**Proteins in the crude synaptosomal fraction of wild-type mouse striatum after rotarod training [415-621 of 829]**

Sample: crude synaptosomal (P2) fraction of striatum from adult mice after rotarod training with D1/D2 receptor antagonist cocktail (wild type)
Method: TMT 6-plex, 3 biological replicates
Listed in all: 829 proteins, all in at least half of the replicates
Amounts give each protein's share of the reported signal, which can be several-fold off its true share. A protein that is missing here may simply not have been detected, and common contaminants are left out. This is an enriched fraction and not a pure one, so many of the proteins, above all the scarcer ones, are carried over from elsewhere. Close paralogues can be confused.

415. Erc2/Erc1 ERC protein 2 [Q6PH08] | 0.055%
416. Rala Ras-related protein Ral-A [P63321] | 0.054%
417. Ppp2ca Serine/threonine-protein phosphatase 2A catalytic subunit alpha isoform [P63330] | 0.054%
418. Dynll2 Dynein light chain 2, cytoplasmic [Q9D0M5] | 0.054%
419. Aldh1l1 Cytosolic 10-formyltetrahydrofolate dehydrogenase [Q8R0Y6] | 0.053%
420. Napa Alpha-soluble NSF attachment protein [Q9DB05] | 0.053%
421. Ppp2r2a Serine/threonine-protein phosphatase 2A 55 kDa regulatory subunit B alpha isoform [Q6P1F6] | 0.053%, found in 2 of 3
422. Nipsnap1 Protein NipSnap homolog 1 [O55125] | 0.053%
423. Scrn1 Secernin-1 [Q9CZC8] | 0.052%
424. Septin3 Neuronal-specific septin-3 [Q9Z1S5] | 0.052%
425. Atp5f1e ATP synthase F(1) complex subunit epsilon, mitochondrial [P56382] | 0.051%
426. Atp6v1c1 V-type proton ATPase subunit C 1 [Q9Z1G3] | 0.051%
427. Apoo MICOS complex subunit Mic26 [Q9DCZ4] | 0.051%
428. Cox7a2 Cytochrome c oxidase subunit 7A2, mitochondrial [P48771] | 0.051%
429. Stmn1 Stathmin [P54227] | 0.051%
430. Prkca Protein kinase C alpha type [P20444] | 0.051%, found in 2 of 3
431. Pak1 Serine/threonine-protein kinase PAK 1 [O88643] | 0.05%
432. Echs1 Enoyl-CoA hydratase, mitochondrial [Q8BH95] | 0.05%
433. Map1lc3a Microtubule-associated protein 1 light chain 3 alpha [Q91VR7] | 0.05%
434. Idh2 Isocitrate dehydrogenase [NADP], mitochondrial [P54071] | 0.05%
435. Cct6a T-complex protein 1 subunit zeta [P80317] | 0.05%
436. Calb1 Calbindin [P12658] | 0.05%
437. Afg3l2 Mitochondrial inner membrane m-AAA protease component AFG3L2 [Q8JZQ2] | 0.05%
438. Ndufv3 NADH dehydrogenase [ubiquinone] flavoprotein 3, mitochondrial [Q8BK30] | 0.049%
439. Slc6a9 Sodium- and chloride-dependent glycine transporter 1 [P28571] | 0.049%
440. Arpc5l Actin-related protein 2/3 complex subunit 5-like protein [Q9D898] | 0.049%
441. Septin11 Septin-11 [Q8C1B7] | 0.049%
442. Glod4 Glyoxalase domain-containing protein 4 [Q9CPV4] | 0.049%
443. Dlg1 Disks large homolog 1 [Q811D0] | 0.049%
444. Suclg1 Succinate--CoA ligase [ADP/GDP-forming] subunit alpha, mitochondrial [Q9WUM5] | 0.049%
445. Dlg4 Disks large homolog 4 [Q62108] | 0.049%
446. Necap1 Adaptin ear-binding coat-associated protein 1 [Q9CR95] | 0.048%
447. Rps14 Small ribosomal subunit protein uS11 [P62264] | 0.048%
448. Gna11 Guanine nucleotide-binding protein subunit alpha-11 [P21278] | 0.048%
449. Ndufa6 NADH dehydrogenase [ubiquinone] 1 alpha subcomplex subunit 6 [Q9CQZ5] | 0.048%
450. Atg3 Ubiquitin-like-conjugating enzyme ATG3 [Q9CPX6] | 0.047%, found in 2 of 3
451. Tmod2 Tropomodulin-2 [Q9JKK7] | 0.047%
452. Cacna2d1 Voltage-dependent calcium channel subunit alpha-2/delta-1 [O08532] | 0.047%
453. Fam131b Protein FAM131B [Q3TY60] | 0.046%
454. Flot1 Flotillin-1 [O08917] | 0.046%, found in 2 of 3
455. Rasal1 RasGAP-activating-like protein 1 [Q9Z268] | 0.046%, found in 2 of 3
456. Idh1 Isocitrate dehydrogenase [NADP] cytoplasmic [O88844] | 0.046%
457. Rpl29 Large ribosomal subunit protein eL29 [P47915] | 0.046%, found in 2 of 3
458. Pdxk Pyridoxal kinase [Q8K183] | 0.045%
459. Diras2 GTP-binding protein Di-Ras2 [Q5PR73] | 0.045%
460. Dmxl2 DmX-like protein 2 [Q8BPN8] | 0.045%, found in 2 of 3
461. Sccpdh Saccharopine dehydrogenase-like oxidoreductase [Q8R127] | 0.045%
462. Aldh7a1 Alpha-aminoadipic semialdehyde dehydrogenase [Q9DBF1] | 0.045%
463. Cds2 Phosphatidate cytidylyltransferase 2 [Q99L43] | 0.045%
464. Slc12a2 Solute carrier family 12 member 2 [P55012] | 0.045%
465. Pip5k1c Phosphatidylinositol 4-phosphate 5-kinase type-1 gamma [O70161] | 0.045%
466. Dst Dystonin [Q91ZU6] | 0.045%
467. Glo1 Lactoylglutathione lyase [Q9CPU0] | 0.044%
468. Igsf21 Immunoglobulin superfamily member 21 [Q7TNR6] | 0.044%, found in 2 of 3
469. Gja1 Gap junction alpha-1 protein [P23242] | 0.044%
470. Pfn1 Profilin-1 [P62962] | 0.044%
471. Scp2 Sterol carrier protein 2 [P32020] | 0.044%
472. Tubb4a Tubulin beta-4A chain [Q9D6F9] | 0.044%
473. Mtch2 Mitochondrial carrier homolog 2 [Q791V5] | 0.044%
474. H4c1 Histone H4 [P62806] | 0.044%
475. Asah1 Acid ceramidase [Q9WV54] | 0.044%
476. Maob Amine oxidase [flavin-containing] B [Q8BW75] | 0.043%
477. Dpysl4 Dihydropyrimidinase-related protein 4 [O35098] | 0.043%
478. Rab14 Ras-related protein Rab-14 [Q91V41] | 0.043%
479. Rab5b Ras-related protein Rab-5B [P61021] | 0.043%
480. Tpm3 Tropomyosin alpha-3 chain [P21107] | 0.043%
481. Maoa Amine oxidase [flavin-containing] A [Q64133] | 0.043%
482. Sirpa Tyrosine-protein phosphatase non-receptor type substrate 1 [P97797] | 0.043%
483. Etfb Electron transfer flavoprotein subunit beta [Q9DCW4] | 0.043%
484. Rab2a/Rab2b Ras-related protein Rab-2A [P53994] | 0.042%
485. Rps2 Small ribosomal subunit protein uS5 [P25444] | 0.042%
486. Bpnt1 3'(2'),5'-bisphosphate nucleotidase 1 [Q9Z0S1] | 0.042%
487. Actr1a Alpha-centractin [P61164] | 0.042%
488. Txn Thioredoxin [P10639] | 0.042%
489. Map4 Microtubule-associated protein 4 [P27546] | 0.042%, found in 2 of 3
490. Tmem65 Transmembrane protein 65 [Q4VAE3] | 0.042%
491. Taldo1 Transaldolase [Q93092] | 0.041%
492. Ndufa13 NADH dehydrogenase [ubiquinone] 1 alpha subcomplex subunit 13 [Q9ERS2] | 0.041%
493. Capza2 F-actin-capping protein subunit alpha-2 [P47754] | 0.041%
494. Hspa4l Heat shock 70 kDa protein 4L [P48722] | 0.041%
495. Hba Hemoglobin subunit alpha [P01942] | 0.041%
496. Tomm40 Mitochondrial import receptor subunit TOM40 homolog [Q9QYA2] | 0.041%
497. Eif4h Eukaryotic translation initiation factor 4H [Q9WUK2] | 0.04%, found in 2 of 3
498. Cct3 T-complex protein 1 subunit gamma [P80318] | 0.04%
499. Psmb1 Proteasome subunit beta type-1 [O09061] | 0.04%
500. Vat1 Synaptic vesicle membrane protein VAT-1 homolog [Q62465] | 0.04%
501. Cct2 T-complex protein 1 subunit beta [P80314] | 0.039%
502. Acadvl Very long-chain specific acyl-CoA dehydrogenase, mitochondrial [P50544] | 0.039%, found in 2 of 3
503. Aldh6a1 Methylmalonate-semialdehyde/malonate-semialdehyde dehydrogenase [acylating], mitochondrial [Q9EQ20] | 0.039%, found in 2 of 3
504. Pdhx Pyruvate dehydrogenase protein X component, mitochondrial [Q8BKZ9] | 0.039%
505. Cpne5/Cpne8/Cpne9 Copine-5 [Q8JZW4] | 0.039%
506. Arhgdia Rho GDP-dissociation inhibitor 1 [Q99PT1] | 0.039%
507. Pgm1 Phosphoglucomutase-1 [Q9D0F9] | 0.039%
508. Lancl2 LanC-like protein 2 [Q9JJK2] | 0.039%
509. Rpl13a Large ribosomal subunit protein uL13 [P19253] | 0.039%, found in 2 of 3
510. Ndufa12 NADH dehydrogenase [ubiquinone] 1 alpha subcomplex subunit 12 [Q7TMF3] | 0.038%
511. Dctn1 Dynactin subunit 1 [O08788] | 0.038%
512. Sv2c Synaptic vesicle glycoprotein 2C [Q69ZS6] | 0.038%
513. Gstm5 Glutathione S-transferase Mu 5 [P48774] | 0.037%, found in 2 of 3
514. Scamp5 Secretory carrier-associated membrane protein 5 [Q9JKD3] | 0.037%
515. Clasp2 CLIP-associating protein 2 [Q8BRT1] | 0.037%, found in 2 of 3
516. Nefh Neurofilament heavy polypeptide [P19246] | 0.037%, found in 2 of 3
517. Rpn1 Dolichyl-diphosphooligosaccharide--protein glycosyltransferase subunit 1 [Q91YQ5] | 0.037%
518. Atp5me ATP synthase F(0) complex subunit e, mitochondrial [Q06185] | 0.037%
519. Tppp3 Tubulin polymerization-promoting protein family member 3 [Q9CRB6] | 0.037%, found in 2 of 3
520. Hpca/Hpcal1 Neuron-specific calcium-binding protein hippocalcin [P84075] | 0.036%
521. Slc25a1 Tricarboxylate transport protein, mitochondrial [Q8JZU2] | 0.036%
522. Abhd16a Phosphatidylserine lipase ABHD16A [Q9Z1Q2] | 0.036%, found in 2 of 3
523. Nrxn3 Neurexin-3 [Q6P9K9] | 0.036%, found in 2 of 3
524. Dctn2 Dynactin subunit 2 [Q99KJ8] | 0.036%
525. Ppp1r7 Protein phosphatase 1 regulatory subunit 7 [Q3UM45] | 0.036%, found in 2 of 3
526. Ran GTP-binding nuclear protein Ran [P62827] | 0.036%
527. Slc1a4 Neutral amino acid transporter A [O35874] | 0.035%, found in 2 of 3
528. Rps19 Small ribosomal subunit protein eS19 [Q9CZX8] | 0.035%, found in 2 of 3
529. Ap2s1 AP-2 complex subunit sigma [P62743] | 0.035%
530. Tuba1a/Tuba3a Tubulin alpha-1A chain [P68369] | 0.035%
531. Ndufs5 NADH dehydrogenase [ubiquinone] iron-sulfur protein 5 [Q99LY9] | 0.035%
532. Anks1b Ankyrin repeat and sterile alpha motif domain-containing protein 1B [Q8BIZ1] | 0.034%
533. Alcam CD166 antigen [Q61490] | 0.034%
534. Atp5mk ATP synthase F(0) complex subunit k, mitochondrial [Q78IK2] | 0.034%
535. Mpc2 Mitochondrial pyruvate carrier 2 [Q9D023] | 0.034%
536. Septin8 Septin-8 [Q8CHH9] | 0.034%
537. Nipsnap2 Protein NipSnap homolog 2 [O55126] | 0.034%, found in 2 of 3
538. Ivd Isovaleryl-CoA dehydrogenase, mitochondrial [Q9JHI5] | 0.034%, found in 2 of 3
539. Rpl7 Large ribosomal subunit protein uL30 [P14148] | 0.033%
540. Ndufb6 NADH dehydrogenase [ubiquinone] 1 beta subcomplex subunit 6 [Q3UIU2] | 0.033%, found in 2 of 3
541. Ppp1r9b/Mcm3ap Neurabin-2 [Q6R891] | 0.033%
542. Sgip1 SH3-containing GRB2-like protein 3-interacting protein 1 [Q8VD37] | 0.033%
543. Chchd6 MICOS complex subunit Mic25 [Q91VN4] | 0.033%
544. Gsk3b Glycogen synthase kinase-3 beta [Q9WV60] | 0.033%, found in 2 of 3
545. Tspan7 Tetraspanin-7 [Q62283] | 0.033%
546. Hyou1 Hypoxia up-regulated protein 1 [Q9JKR6] | 0.033%, found in 2 of 3
547. Psd3 PH and SEC7 domain-containing protein 3 [Q2PFD7] | 0.033%
548. Samm50 Sorting and assembly machinery component 50 homolog [Q8BGH2] | 0.032%
549. Mt3 Metallothionein-3 [P28184] | 0.032%
550. Arpc2 Actin-related protein 2/3 complex subunit 2 [Q9CVB6] | 0.032%
551. Gnal Guanine nucleotide-binding protein G(olf) subunit alpha [Q8CGK7] | 0.031%
552. Ctnnb1 Catenin beta-1 [Q02248] | 0.031%
553. Epb41l1 Band 4.1-like protein 1 [Q9Z2H5] | 0.031%
554. Otub1 Ubiquitin thioesterase OTUB1 [Q7TQI3] | 0.03%
555. Rpl24 Large ribosomal subunit protein eL24 [Q8BP67] | 0.03%
556. Aak1 AP2-associated protein kinase 1 [Q3UHJ0] | 0.03%
557. Kpnb1 Importin subunit beta-1 [P70168] | 0.03%
558. Naxe NAD(P)H-hydrate epimerase [Q8K4Z3] | 0.03%, found in 2 of 3
559. Ndufa8 NADH dehydrogenase [ubiquinone] 1 alpha subcomplex subunit 8 [Q9DCJ5] | 0.03%
560. Nap1l1 Nucleosome assembly protein 1-like 1 [P28656] | 0.03%
561. Sars1 Serine--tRNA ligase, cytoplasmic [P26638] | 0.03%
562. Kif5c/Kif5a Kinesin heavy chain isoform 5C [P28738] | 0.03%
563. Agk Acylglycerol kinase, mitochondrial [Q9ESW4] | 0.029%
564. Hsph1 Heat shock protein 105 kDa [Q61699] | 0.029%, found in 2 of 3
565. Gps1 COP9 signalosome complex subunit 1 [Q99LD4] | 0.029%, found in 2 of 3
566. Pgrmc1 Membrane-associated progesterone receptor component 1 [O55022] | 0.029%
567. Vcl Vinculin [Q64727] | 0.029%, found in 2 of 3
568. Fis1 Mitochondrial fission 1 protein [Q9CQ92] | 0.028%
569. Sfxn1 Sideroflexin-1 [Q99JR1] | 0.028%, found in 2 of 3
570. Ctnna2 Catenin alpha-2 [Q61301] | 0.028%
571. Comtd1 Catechol O-methyltransferase domain-containing protein 1 [Q8BIG7] | 0.028%
572. Pip4k2b Phosphatidylinositol 5-phosphate 4-kinase type-2 beta [Q80XI4] | 0.028%
573. Rack1 Small ribosomal subunit protein RACK1 [P68040] | 0.027%, found in 2 of 3
574. Rps4x Small ribosomal subunit protein eS4 [P62702] | 0.027%
575. C2cd2l Phospholipid transfer protein C2CD2L [Q80X80] | 0.027%
576. Rap2b/Rap2c Ras-related protein Rap-2b [P61226] | 0.027%, found in 2 of 3
577. Scn2a Sodium channel protein type 2 subunit alpha [B1AWN6] | 0.027%, found in 2 of 3
578. Cox6c Cytochrome c oxidase subunit 6C [Q9CPQ1] | 0.027%
579. Gpr158 Metabotropic glycine receptor [Q8C419] | 0.027%
580. Cndp2 Cytosolic non-specific dipeptidase [Q9D1A2] | 0.027%, found in 2 of 3
581. Syn3 Synapsin-3 [Q8JZP2] | 0.027%, found in 2 of 3
582. Actr2 Actin-related protein 2 [P61161] | 0.027%
583. Slc8a1 Sodium/calcium exchanger 1 [P70414] | 0.026%
584. Prkacb cAMP-dependent protein kinase catalytic subunit beta [P68181] | 0.026%
585. Mapk1 Mitogen-activated protein kinase 1 [P63085] | 0.026%
586. Rplp0 Large ribosomal subunit protein uL10 [P14869] | 0.026%
587. Cdc37 Hsp90 co-chaperone Cdc37 [Q61081] | 0.026%
588. Rpsa Small ribosomal subunit protein uS2 [P14206] | 0.026%
589. Agfg1 Arf-GAP domain and FG repeat-containing protein 1 [Q8K2K6] | 0.025%
590. Iqsec1 IQ motif and SEC7 domain-containing protein 1 [Q8R0S2] | 0.025%
591. Csrp1 Cysteine and glycine-rich protein 1 [P97315] | 0.025%
592. Hdhd2 Haloacid dehalogenase-like hydrolase domain-containing protein 2 [Q3UGR5] | 0.025%
593. Madd MAP kinase-activating death domain protein [Q80U28] | 0.025%, found in 2 of 3
594. Dclk1 Serine/threonine-protein kinase DCLK1 [Q9JLM8] | 0.025%
595. Cd9 CD9 antigen [P40240] | 0.024%
596. Uqcrq Cytochrome b-c1 complex subunit 8 [Q9CQ69] | 0.024%
597. Slc4a10 Sodium-driven chloride bicarbonate exchanger [Q5DTL9] | 0.024%, found in 2 of 3
598. Gng12 Guanine nucleotide-binding protein G(I)/G(S)/G(O) subunit gamma-12 [Q9DAS9] | 0.024%
599. Dstn Destrin [Q9R0P5] | 0.024%, found in 2 of 3
600. Actr1b Beta-centractin [Q8R5C5] | 0.024%, found in 2 of 3
601. Syngap1 Ras/Rap GTPase-activating protein SynGAP [F6SEU4] | 0.024%
602. Cfl2 Cofilin-2 [P45591] | 0.024%, found in 2 of 3
603. Cd81 CD81 antigen [P35762] | 0.023%
604. Etfa Electron transfer flavoprotein subunit alpha, mitochondrial [Q99LC5] | 0.023%
605. Paics Bifunctional phosphoribosylaminoimidazole carboxylase/phosphoribosylaminoimidazole succinocarboxamide synthetase [Q9DCL9] | 0.023%, found in 2 of 3
606. Abhd10 Palmitoyl-protein thioesterase ABHD10, mitochondrial [Q6PE15] | 0.023%, found in 2 of 3
607. Fkbp1a Peptidyl-prolyl cis-trans isomerase FKBP1A [P26883] | 0.023%
608. Timm50 Mitochondrial import inner membrane translocase subunit TIM50 [Q9D880] | 0.023%
609. Syngr3 Synaptogyrin-3 [Q8R191] | 0.023%
610. Atp6v1g2 V-type proton ATPase subunit G 2 [Q9WTT4] | 0.023%
611. Micos13 MICOS complex subunit MIC13 [Q8R404] | 0.023%
612. Slc18a2 Synaptic vesicular amine transporter [Q8BRU6] | 0.022%, found in 2 of 3
613. Syngr1 Synaptogyrin-1 [O55100] | 0.022%
614. Cct7 T-complex protein 1 subunit eta [P80313] | 0.022%, found in 2 of 3
615. Epn1 Epsin-1 [Q80VP1] | 0.022%, found in 2 of 3
616. Pdcd6ip Programmed cell death 6-interacting protein [Q9WU78] | 0.022%, found in 2 of 3
617. Anxa7 Annexin A7 [Q07076] | 0.022%
618. Nrxn1 Neurexin-1 [Q9CS84] | 0.022%, found in 2 of 3
619. Ptprn2 Receptor-type tyrosine-protein phosphatase N2 [P80560] | 0.022%
620. Gria2 Glutamate receptor 2 [P23819] | 0.022%
621. Tst Thiosulfate sulfurtransferase [P52196] | 0.022%, found in 2 of 3